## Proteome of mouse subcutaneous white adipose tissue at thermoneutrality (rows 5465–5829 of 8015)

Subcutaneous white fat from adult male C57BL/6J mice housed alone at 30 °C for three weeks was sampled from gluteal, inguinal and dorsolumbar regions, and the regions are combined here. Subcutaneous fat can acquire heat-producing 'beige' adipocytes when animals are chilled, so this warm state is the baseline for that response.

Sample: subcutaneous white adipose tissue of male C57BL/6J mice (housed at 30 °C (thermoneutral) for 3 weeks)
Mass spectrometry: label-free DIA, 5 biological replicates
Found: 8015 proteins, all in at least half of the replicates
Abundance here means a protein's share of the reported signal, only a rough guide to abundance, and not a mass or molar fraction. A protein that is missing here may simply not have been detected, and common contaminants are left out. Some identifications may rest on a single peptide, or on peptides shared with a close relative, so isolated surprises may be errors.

| gene | name | amount (ppm) |
| --- | --- | --- |
| Kti12 | Protein KTI12 homolog | 6.8 |
| Pip4k2b | Phosphatidylinositol 5-phosphate 4-kinase type-2 beta | 6.8 |
| Cd2 | T-cell surface antigen CD2 | 6.8 |
| Slc5a6 | Sodium-dependent multivitamin transporter | 6.8 |
| Clca3a1 | Calcium-activated chloride channel regulator 3A-1 | 6.8 |
| Cpne8 | Copine-8 | 6.7 |
| Cmah | Cytidine monophosphate-N-acetylneuraminic acid hydroxylase | 6.7 |
| Tbc1d10a | TBC1 domain family member 10A | 6.7 |
| Nfatc2ip | NFATC2-interacting protein | 6.7 |
| Tjp3/Tjp2 | Tight junction protein ZO-3 | 6.7 |
| Mgat2 | Alpha-1,6-mannosyl-glycoprotein 2-beta-N-acetylglucosaminyltransferase | 6.7 |
| Gp1bb | Platelet glycoprotein Ib beta chain | 6.7 |
| Lvrn | Aminopeptidase Q | 6.7 |
| Phf24 | PHD finger protein 24 | 6.7 |
| Cdk3 | Cyclin-dependent kinase 3 | 6.7 |
| Tmub1 | Transmembrane and ubiquitin-like domain-containing protein 1 | 6.7 |
| Smc4 | Structural maintenance of chromosomes protein 4 | 6.7 |
| Polr2j | DNA-directed RNA polymerase II subunit RPB11 | 6.7 |
| Vhl | von Hippel-Lindau disease tumor suppressor | 6.7 |
| Tab1 | TGF-beta-activated kinase 1 and MAP3K7-binding protein 1 | 6.7 |
| Cbll1 | E3 ubiquitin-protein ligase Hakai | 6.7 |
| Tmem214 | Transmembrane protein 214 | 6.7 |
| Rab43 | Ras-related protein Rab-43 | 6.7 |
| Szrd1 | SUZ RNA-binding domain-containing | 6.7 |
| Hgh1 | Protein HGH1 homolog | 6.7 |
| Nudt8 | Mitochondrial coenzyme A diphosphatase NUDT8 | 6.7 |
| Pyurf | Protein preY, mitochondrial | 6.7 |
| Rbbp6 | E3 ubiquitin-protein ligase RBBP6 | 6.7 |
| Tek | Angiopoietin-1 receptor | 6.7 |
| Rrp9 | U3 small nucleolar RNA-interacting protein 2 | 6.7 |
| Bcl2l11 | Bcl-2-like protein 11 | 6.7 |
| Znfx1 | NFX1-type zinc finger-containing protein 1 | 6.7 |
| Fli1 | Friend leukemia integration 1 transcription factor | 6.7 |
| Cdc73 | Parafibromin | 6.7 |
| Nhej1 | Non-homologous end-joining factor 1 | 6.7 |
| Hdac7 | Histone deacetylase 7 | 6.7 |
| Dym | Dymeclin | 6.7 |
| Crnkl1 | Crooked neck-like protein 1 | 6.7 |
| Dnajc25 | DnaJ homolog subfamily C member 25 | 6.7 |
| Pisd | Phosphatidylserine decarboxylase proenzyme, mitochondrial | 6.7 |
| Ubr1 | E3 ubiquitin-protein ligase UBR1 | 6.7 |
| Fgd5 | FYVE, RhoGEF and PH domain-containing protein 5 | 6.7 |
| Polr2i | DNA-directed RNA polymerase II subunit RPB9 | 6.7 |
| Gimap1 | GTPase IMAP family member 1 | 6.6 |
| Vma22 | Vacuolar ATPase assembly protein VMA22 | 6.6 |
| Lrmda | Leucine-rich melanocyte differentiation-associated protein | 6.6 |
| Grb14 | Growth factor receptor-bound protein 14 | 6.6 |
| Smyd2 | N-lysine methyltransferase SMYD2 | 6.6 |
| Nol7 | U3 small nucleolar RNA-associated protein NOL7 | 6.6 |
| Nat10 | RNA cytidine acetyltransferase | 6.6 |
| Usp46/Usp12 | Ubiquitin carboxyl-terminal hydrolase 46 | 6.6 |
| Fam151b | Protein FAM151B | 6.6 |
| Epn3 | Epsin-3 | 6.6 |
| Tspan4 | Tetraspanin-4 | 6.6 |
| Exosc2 | Exosome complex component RRP4 | 6.6 |
| Aven | Cell death regulator Aven | 6.6 |
| Robo4 | Roundabout homolog 4 | 6.6 |
| Rnf11 | RING finger protein 11 | 6.6 |
| Sh3d19 | SH3 domain-containing protein 19 | 6.6 |
| Ssbp3 | Single-stranded DNA-binding protein 3 | 6.6 |
| Parl | Presenilin-associated rhomboid-like protein, mitochondrial | 6.6 |
| Urm1 | Ubiquitin-related modifier 1 | 6.6 |
| Crym | Ketimine reductase mu-crystallin | 6.6 |
| Neu1 | Sialidase-1 | 6.6 |
| Ccndbp1 | Cyclin-D1-binding protein 1 | 6.6 |
| C1ql1/Fbxl19 | C1q-related factor | 6.6 |
| Mrps18c | Small ribosomal subunit protein bS18m | 6.6 |
| Heatr5b | HEAT repeat-containing protein 5B | 6.6 |
| Pi4kb | Phosphatidylinositol 4-kinase beta | 6.6 |
| Gpc6 | Glypican-6 | 6.6 |
| Vamp5 | Vesicle-associated membrane protein 5 | 6.6 |
| Oard1 | ADP-ribose glycohydrolase OARD1 | 6.6 |
| Mrps7 | Small ribosomal subunit protein uS7m | 6.6 |
| Mfsd1 | Lysosomal dipeptide transporter MFSD1 | 6.6 |
| Kmo | Kynurenine 3-monooxygenase | 6.6 |
| Snap47 | Synaptosomal-associated protein 47 | 6.6 |
| Irf2bp1 | Interferon regulatory factor 2-binding protein 1 | 6.6 |
| Mettl16 | RNA N(6)-adenosine-methyltransferase METTL16 | 6.6 |
| Neo1 | Neogenin | 6.6 |
| Nipbl | Nipped-B-like protein | 6.5 |
| Cldn1 | Claudin-1 | 6.5 |
| Gtf2f1 | General transcription factor IIF subunit 1 | 6.5 |
| Myd88 | Myeloid differentiation primary response protein MyD88 | 6.5 |
| Mgrn1 | E3 ubiquitin-protein ligase MGRN1 | 6.5 |
| Nabp2 | SOSS complex subunit B1 | 6.5 |
| Svs5 | Seminal vesicle secretory protein 5 | 6.5 |
| Pcm1 | Pericentriolar material 1 protein | 6.5 |
| Trim34a | E3 ubiquitin-protein ligase TRIM34A | 6.5 |
| Serpine2 | Glia-derived nexin | 6.5 |
| Cdk9 | Cyclin-dependent kinase 9 | 6.5 |
| Retreg1 | Reticulophagy regulator 1 | 6.5 |
| Sumf1 | Formylglycine-generating enzyme | 6.5 |
| Pirb | Paired immunoglobulin-like receptor B | 6.5 |
| Ints1 | Integrator complex subunit 1 | 6.5 |
| Dram2 | DNA damage-regulated autophagy modulator protein 2 | 6.5 |
| Xiap | E3 ubiquitin-protein ligase XIAP | 6.5 |
| Cyld | Ubiquitin carboxyl-terminal hydrolase CYLD | 6.5 |
| Nat8l | N-acetylaspartate synthetase | 6.5 |
| Slfn1 | Schlafen family member 1 | 6.5 |
| Ptpn18 | Tyrosine-protein phosphatase non-receptor type 18 | 6.5 |
| Cant1 | Soluble calcium-activated nucleotidase 1 | 6.5 |
| Ptgds | Prostaglandin-H2 D-isomerase | 6.5 |
| Cetn3 | Centrin-3 | 6.5 |
| Chst10 | Carbohydrate sulfotransferase 10 | 6.5 |
| Stk25 | Serine/threonine-protein kinase 25 | 6.5 |
| Luzp1 | Leucine zipper protein 1 | 6.5 |
| Adamtsl4 | ADAMTS-like protein 4 | 6.5 |
| Unc45b | Protein unc-45 homolog B | 6.5 |
| Ppm1h | Protein phosphatase 1H | 6.5 |
| Pex7 | Peroxisomal targeting signal 2 receptor | 6.5 |
| Efemp2 | EGF-containing fibulin-like extracellular matrix protein 2 | 6.5 |
| Bop1 | Ribosome biogenesis protein BOP1 | 6.5 |
| Nab1/Nab2 | NGFI-A-binding protein 1 | 6.4 |
| Vps41 | Vacuolar protein sorting-associated protein 41 homolog | 6.4 |
| Naa20 | N-alpha-acetyltransferase 20 | 6.4 |
| Dohh | Deoxyhypusine hydroxylase | 6.4 |
| Vps8 | Vacuolar protein sorting-associated protein 8 homolog | 6.4 |
| Wdsub1 | WD repeat, SAM and U-box domain-containing protein 1 | 6.4 |
| Reps2 | RalBP1-associated Eps domain-containing protein 2 | 6.4 |
| Tbl3 | Transducin beta-like protein 3 | 6.4 |
| Tm2d2 | TM2 domain-containing protein 2 | 6.4 |
| Ppm1k | Protein phosphatase Mn(2+)-dependent 1K | 6.4 |
| Lrrc8c | Volume-regulated anion channel subunit LRRC8C | 6.4 |
| Extl3 | Exostosin-like 3 | 6.4 |
| Isca1 | Iron-sulfur cluster assembly 1 homolog, mitochondrial | 6.4 |
| Adgrl2 | Adhesion G protein-coupled receptor L2 | 6.4 |
| Lpcat2 | Lysophosphatidylcholine acyltransferase 2 | 6.4 |
| Rpp38 | Ribonuclease P protein subunit p38 | 6.4 |
| Lrrn4 | Leucine-rich repeat neuronal protein 4 | 6.4 |
| Nup210 | Nuclear pore membrane glycoprotein 210 | 6.4 |
| Pelo | Protein pelota homolog | 6.4 |
| Cux1 | Homeobox protein cut-like 1 | 6.4 |
| Txnl4a | Thioredoxin-like protein 4A | 6.4 |
| E2f4 | Transcription factor E2F4 | 6.4 |
| Rnf7 | RING-box protein 2 | 6.4 |
| Igf2bp3 | Insulin-like growth factor 2 mRNA-binding protein 3 | 6.4 |
| Rbm42 | RNA-binding protein 42 | 6.4 |
| Bet1 | BET1 homolog | 6.4 |
| Arl4a | ADP-ribosylation factor-like protein 4A | 6.4 |
| Lbp | Lipopolysaccharide-binding protein | 6.4 |
| Lemd3 | Inner nuclear membrane protein Man1 | 6.4 |
| Clp1 | Polyribonucleotide 5'-hydroxyl-kinase Clp1 | 6.4 |
| Ripk3 | Receptor-interacting serine/threonine-protein kinase 3 | 6.4 |
| Lama1 | Laminin subunit alpha-1 | 6.4 |
| Msl1 | Male-specific lethal 1 homolog | 6.4 |
| Mindy2 | Ubiquitin carboxyl-terminal hydrolase MINDY-2 | 6.4 |
| Man2a2 | Alpha-mannosidase 2x | 6.4 |
| Tmem115 | Transmembrane protein 115 | 6.4 |
| Mtatp6 | ATP synthase F(0) complex subunit a | 6.3 |
| Dph5 | Diphthine methyl ester synthase | 6.3 |
| Slc44a3 | Choline transporter-like protein 3 | 6.3 |
| Timp2 | Metalloproteinase inhibitor 2 | 6.3 |
| Fxyd2 | Sodium/potassium-transporting ATPase subunit gamma | 6.3 |
| Ankrd40 | Ankyrin repeat domain-containing protein 40 | 6.3 |
| Sh2b2 | SH2B adapter protein 2 | 6.3 |
| Dpy19l1 | Protein C-mannosyl-transferase DPY19L1 | 6.3 |
| Camkk2 | Calcium/calmodulin-dependent protein kinase kinase 2 | 6.3 |
| Cdk2 | Cyclin-dependent kinase 2 | 6.3 |
| Arhgef10 | Rho guanine nucleotide exchange factor 10 | 6.3 |
| Pacs2 | Phosphofurin acidic cluster sorting protein 2 | 6.3 |
| Pde8a | High affinity cAMP-specific and IBMX-insensitive 3',5'-cyclic phosphodiesterase 8A | 6.3 |
| Chmp6 | Charged multivesicular body protein 6 | 6.3 |
| Q80X32 | UPF0461 protein C5orf24 homolog | 6.3 |
| Sec61a2 | Protein transport protein Sec61 subunit alpha isoform 2 | 6.3 |
| Itga2b | Integrin alpha-IIb | 6.3 |
| F8a1 | 40-kDa huntingtin-associated protein | 6.3 |
| Vps37b | Vacuolar protein sorting-associated protein 37B | 6.3 |
| Mrpl32 | Large ribosomal subunit protein bL32m | 6.3 |
| Kdelr3/Kdelr1/Kdelr2 | ER lumen protein-retaining receptor 3 | 6.3 |
| Stab2 | Stabilin-2 | 6.3 |
| Pstpip1 | Proline-serine-threonine phosphatase-interacting protein 1 | 6.3 |
| Acot8 | Acyl-coenzyme A thioesterase 8 | 6.3 |
| Urah | 5-hydroxyisourate hydrolase | 6.3 |
| Nnat | Neuronatin | 6.2 |
| Phc2 | Polyhomeotic-like protein 2 | 6.2 |
| Tmem259 | Membralin | 6.2 |
| P01662 | Ig kappa chain V-III region ABPC 22/PC 9245 | 6.2 |
| Myo7b | Unconventional myosin-VIIb | 6.2 |
| Itga4 | Integrin alpha-4 | 6.2 |
| Wdr48 | WD repeat-containing protein 48 | 6.2 |
| Fez2 | Fasciculation and elongation protein zeta-2 | 6.2 |
| Nagpa | N-acetylglucosamine-1-phosphodiester alpha-N-acetylglucosaminidase | 6.2 |
| Dsc2 | Desmocollin-2 | 6.2 |
| Dnajb12 | DnaJ homolog subfamily B member 12 | 6.2 |
| Prkaa2 | 5'-AMP-activated protein kinase catalytic subunit alpha-2 | 6.2 |
| Dnajc24 | DnaJ homolog subfamily C member 24 | 6.2 |
| Smg9 | Nonsense-mediated mRNA decay factor SMG9 | 6.2 |
| Aktip | AKT-interacting protein | 6.2 |
| Tmem41b | Transmembrane protein 41B | 6.2 |
| Pikfyve | 1-phosphatidylinositol 3-phosphate 5-kinase | 6.2 |
| Mindy3 | Ubiquitin carboxyl-terminal hydrolase MINDY-3 | 6.2 |
| Apoc4 | Apolipoprotein C-IV | 6.2 |
| Ntmt1 | N-terminal Xaa-Pro-Lys N-methyltransferase 1 | 6.2 |
| Rabgap1l | Rab GTPase-activating protein 1-like | 6.2 |
| Mertk | Tyrosine-protein kinase Mer | 6.2 |
| Eps8l2 | Epidermal growth factor receptor kinase substrate 8-like protein 2 | 6.2 |
| Nop2 | 28S rRNA (cytosine-C(5))-methyltransferase | 6.2 |
| Cdh11 | Cadherin-11 | 6.2 |
| Ppt2 | Lysosomal thioesterase PPT2 | 6.2 |
| Ctr9 | RNA polymerase-associated protein CTR9 homolog | 6.2 |
| Cep131 | Centrosomal protein of 131 kDa | 6.2 |
| Them6 | Protein THEM6 | 6.2 |
| Itgb1bp1 | Integrin beta-1-binding protein 1 | 6.1 |
| Epm2aip1 | EPM2A-interacting protein 1 | 6.1 |
| Derl2 | Derlin-2 | 6.1 |
| Filip1l | Filamin A-interacting protein 1-like | 6.1 |
| Cox16 | Cytochrome c oxidase assembly protein COX16 homolog, mitochondrial | 6.1 |
| Spryd4 | SPRY domain-containing protein 4 | 6.1 |
| Ppil2 | RING-type E3 ubiquitin-protein ligase PPIL2 | 6.1 |
| Lox | Protein-lysine 6-oxidase | 6.1 |
| Tm9sf1 | Transmembrane 9 superfamily member 1 | 6.1 |
| Smpd1 | Sphingomyelin phosphodiesterase | 6.1 |
| Alkbh5 | RNA demethylase ALKBH5 | 6.1 |
| Papola | Poly(A) polymerase alpha | 6.1 |
| Tdrd7 | Tudor domain-containing protein 7 | 6.1 |
| Nkain4 | Sodium/potassium-transporting ATPase subunit beta-1-interacting protein 4 | 6.1 |
| Fam133b | Protein FAM133B | 6.1 |
| Cxadr | Coxsackievirus and adenovirus receptor homolog | 6.1 |
| Pals1 | Protein PALS1 | 6.1 |
| Wdtc1 | WD and tetratricopeptide repeats protein 1 | 6.1 |
| Upf2 | Regulator of nonsense transcripts 2 | 6.1 |
| Elp4 | Elongator complex protein 4 | 6.1 |
| Cox4i2 | Cytochrome c oxidase subunit 4 isoform 2, mitochondrial | 6.1 |
| Fndc3b | Fibronectin type III domain-containing protein 3B | 6.1 |
| Swi5 | DNA repair protein SWI5 homolog | 6.1 |
| Mtmr1 | Phosphatidylinositol-3-phosphate phosphatase MTMR1 | 6.1 |
| Aif1l | Allograft inflammatory factor 1-like | 6.1 |
| Cog6 | Conserved oligomeric Golgi complex subunit 6 | 6.1 |
| Dlc1 | Rho GTPase-activating protein 7 | 6.1 |
| Msh6 | DNA mismatch repair protein Msh6 | 6.1 |
| Alg14 | UDP-N-acetylglucosamine transferase subunit ALG14 | 6.1 |
| Sec61g | Protein transport protein Sec61 subunit gamma | 6.1 |
| Brd2 | Bromodomain-containing protein 2 | 6.1 |
| Rdh7 | Retinol dehydrogenase 7 | 6.1 |
| Vrk2 | Serine/threonine-protein kinase VRK2 | 6 |
| Lpar6 | Lysophosphatidic acid receptor 6 | 6 |
| Mafg | Transcription factor MafG | 6 |
| P18524 | Ig heavy chain V region RF | 6 |
| Ric1 | Guanine nucleotide exchange factor subunit RIC1 | 6 |
| Phospho1 | Phosphoethanolamine/phosphocholine phosphatase | 6 |
| Mrpl34 | Large ribosomal subunit protein bL34m | 6 |
| Fyttd1 | UAP56-interacting factor | 6 |
| Tmem186 | Transmembrane protein 186 | 6 |
| Mst1 | Hepatocyte growth factor-like protein | 6 |
| Sh3bp5 | SH3 domain-binding protein 5 | 6 |
| Dcun1d4/Dcun1d5 | DCN1-like protein 4 | 6 |
| Pdzd8 | PDZ domain-containing protein 8 | 6 |
| Arhgap15 | Rho GTPase-activating protein 15 | 6 |
| Lhfpl2 | LHFPL tetraspan subfamily member 2 protein | 6 |
| Hmg20a | High mobility group protein 20A | 6 |
| Armh3 | Armadillo-like helical domain-containing protein 3 | 6 |
| Hdac3 | Histone deacetylase 3 | 6 |
| Otud7b | OTU domain-containing protein 7B | 6 |
| Tk2 | Thymidine kinase 2, mitochondrial | 6 |
| Ndufa4l2 | NADH dehydrogenase [ubiquinone] 1 alpha subcomplex subunit 4-like 2 | 6 |
| Ly75 | Lymphocyte antigen 75 | 6 |
| Iba57 | Iron-sulfur cluster assembly factor IBA57, mitochondrial | 6 |
| Myl6b | Myosin light chain 6B | 6 |
| Yipf3 | Protein YIPF3 | 6 |
| Osmr | Oncostatin-M-specific receptor subunit beta | 5.9 |
| Tbc1d20 | TBC1 domain family member 20 | 5.9 |
| Otulinl | Inactive ubiquitin thioesterase OTULINL | 5.9 |
| Kdm3b | Lysine-specific demethylase 3B | 5.9 |
| P01750 | Ig heavy chain V region 102 | 5.9 |
| Casp2 | Caspase-2 | 5.9 |
| Mta1 | Metastasis-associated protein MTA1 | 5.9 |
| Slc25a25/Slc25a23 | Mitochondrial adenyl nucleotide antiporter SLC25A25 | 5.9 |
| Nfatc1 | Nuclear factor of activated T-cells, cytoplasmic 1 | 5.9 |
| Nrbf2 | Nuclear receptor-binding factor 2 | 5.9 |
| Foxp1 | Forkhead box protein P1 | 5.9 |
| P01630 | Ig kappa chain V-II region 7S34.1 | 5.9 |
| F9 | Coagulation factor IX | 5.9 |
| Chchd7 | Coiled-coil-helix-coiled-coil-helix domain-containing protein 7 | 5.9 |
| Mgmt | Methylated-DNA--protein-cysteine methyltransferase | 5.9 |
| H2ac15 | Histone H2A type 1-K | 5.9 |
| Klhl31 | Kelch-like protein 31 | 5.9 |
| Slc30a7 | Zinc transporter 7 | 5.9 |
| Dsg3 | Desmoglein-3 | 5.9 |
| Adgre1 | Adhesion G protein-coupled receptor E1 | 5.9 |
| Psmg3 | Proteasome assembly chaperone 3 | 5.9 |
| Gls2 | Glutaminase liver isoform, mitochondrial | 5.9 |
| Ubp1 | Upstream-binding protein 1 | 5.9 |
| Ncoa1 | Nuclear receptor coactivator 1 | 5.9 |
| Dnajc28 | DnaJ homolog subfamily C member 28 | 5.9 |
| Gp1ba | Platelet glycoprotein Ib alpha chain | 5.9 |
| Cebpb | CCAAT/enhancer-binding protein beta | 5.9 |
| Srpk2/Srpk1 | SRSF protein kinase 2 | 5.9 |
| Spast | Spastin | 5.9 |
| Nde1/Ndel1 | Nuclear distribution protein nudE homolog 1 | 5.9 |
| Las1l | Ribosomal biogenesis protein LAS1L | 5.9 |
| Llgl1 | Lethal(2) giant larvae protein homolog 1 | 5.8 |
| Ltn1 | E3 ubiquitin-protein ligase listerin | 5.8 |
| Arhgap26 | Rho GTPase-activating protein 26 | 5.8 |
| Rdh13 | Retinol dehydrogenase 13 | 5.8 |
| Faim | Fas apoptotic inhibitory molecule 1 | 5.8 |
| Dtna | Dystrobrevin alpha | 5.8 |
| Slc35b2 | Adenosine 3'-phospho 5'-phosphosulfate transporter 1 | 5.8 |
| Prom1 | Prominin-1 | 5.8 |
| Gigyf1 | GRB10-interacting GYF protein 1 | 5.8 |
| Hgd | Homogentisate 1,2-dioxygenase | 5.8 |
| Nol11 | Nucleolar protein 11 | 5.8 |
| Nme7 | Nucleoside diphosphate kinase homolog 7 | 5.8 |
| Plin2 | Perilipin-2 | 5.8 |
| Ears2 | Nondiscriminating glutamyl-tRNA synthetase EARS2, mitochondrial | 5.8 |
| Cuedc2 | CUE domain-containing protein 2 | 5.8 |
| Prkg1 | cGMP-dependent protein kinase 1 | 5.8 |
| Phf11 | PHD finger protein 11 | 5.8 |
| Cmc1 | COX assembly mitochondrial protein homolog | 5.8 |
| Eif2d | Eukaryotic translation initiation factor 2D | 5.8 |
| Acvr1c | Activin receptor type-1C | 5.8 |
| Urad | 2-oxo-4-hydroxy-4-carboxy-5-ureidoimidazoline decarboxylase | 5.8 |
| Prune2 | Protein prune homolog 2 | 5.8 |
| Tyw1 | S-adenosyl-L-methionine-dependent tRNA 4-demethylwyosine synthase TYW1 | 5.8 |
| Chm | Rab proteins geranylgeranyltransferase component A 1 | 5.8 |
| Tmem87b | Transmembrane protein 87B | 5.8 |
| Asf1a | Histone chaperone ASF1A | 5.8 |
| Slc12a6/Slc12a4 | Solute carrier family 12 member 6 | 5.8 |
| Jak3 | Tyrosine-protein kinase JAK3 | 5.8 |
| Nme4 | Nucleoside diphosphate kinase, mitochondrial | 5.8 |
| Proz | Vitamin K-dependent protein Z | 5.8 |
| Abitram | Protein Abitram | 5.8 |
| Elf1 | ETS-related transcription factor Elf-1 | 5.8 |
| Atp8a1 | Phospholipid-transporting ATPase IA | 5.8 |
| Kiaa0319l | Dyslexia-associated protein KIAA0319-like protein | 5.8 |
| Nsmce3 | Non-structural maintenance of chromosomes element 3 homolog | 5.8 |
| Gatm | Glycine amidinotransferase, mitochondrial | 5.8 |
| Kpna2 | Importin subunit alpha-1 | 5.8 |
| Ntaq1 | Protein N-terminal glutamine amidohydrolase | 5.8 |
| Slc7a5 | Large neutral amino acids transporter small subunit 1 | 5.8 |
| Khdrbs3 | KH domain-containing, RNA-binding, signal transduction-associated protein 3 | 5.8 |
| Ythdf2 | YTH domain-containing family protein 2 | 5.8 |
| Slc35f6 | Solute carrier family 35 member F6 | 5.8 |
| Rmnd1 | Required for meiotic nuclear division protein 1 homolog | 5.8 |
| Fcgr3 | Low affinity immunoglobulin gamma Fc region receptor III | 5.7 |
| Rbbp5 | Retinoblastoma-binding protein 5 | 5.7 |
| Cript | Cysteine-rich PDZ-binding protein | 5.7 |
| Xab2 | Pre-mRNA-splicing factor SYF1 | 5.7 |
| Cog1 | Conserved oligomeric Golgi complex subunit 1 | 5.7 |
| Inpp5b | Type II inositol 1,4,5-trisphosphate 5-phosphatase | 5.7 |
| Cd207 | C-type lectin domain family 4 member K | 5.7 |
| Pbrm1 | Protein polybromo-1 | 5.7 |
| Padi2 | Protein-arginine deiminase type-2 | 5.7 |
| Gas6 | Growth arrest-specific protein 6 | 5.7 |
| Kctd10 | BTB/POZ domain-containing adapter for CUL3-mediated RhoA degradation protein 3 | 5.7 |
| Mepce | 7SK snRNA methylphosphate capping enzyme | 5.7 |
| Radil | Ras-associating and dilute domain-containing protein | 5.7 |
| Tcf7 | Transcription factor 7 | 5.7 |
| Ferry3 | FERRY endosomal RAB5 effector complex subunit 3 | 5.7 |
| Chlsn | Cholesin | 5.7 |
| Nsd3 | Histone-lysine N-methyltransferase NSD3 | 5.7 |
| Sco2 | Protein SCO2 homolog, mitochondrial | 5.7 |
| Prkce | Protein kinase C epsilon type | 5.7 |
| Pex13 | Peroxisomal membrane protein PEX13 | 5.7 |
| Skap2 | Src kinase-associated phosphoprotein 2 | 5.7 |
| Casp12 | Caspase-12 | 5.7 |
| Scnm1 | Sodium channel modifier 1 | 5.7 |
| Ascc3 | Activating signal cointegrator 1 complex subunit 3 | 5.7 |
| Tspan13 | Tetraspanin-13 | 5.7 |
| Rmc1 | Regulator of MON1-CCZ1 complex | 5.7 |
| Fbxo21 | F-box only protein 21 | 5.7 |
| Tmem230 | Transmembrane protein 230 | 5.7 |
| Bod1l/Bod1 | Biorientation of chromosomes in cell division protein 1-like 1 | 5.7 |
| Rgl2 | Ral guanine nucleotide dissociation stimulator-like 2 | 5.7 |
| Ag2 | Uncharacterized protein C11orf96 homolog | 5.7 |
| Ggact | Gamma-glutamylaminecyclotransferase | 5.7 |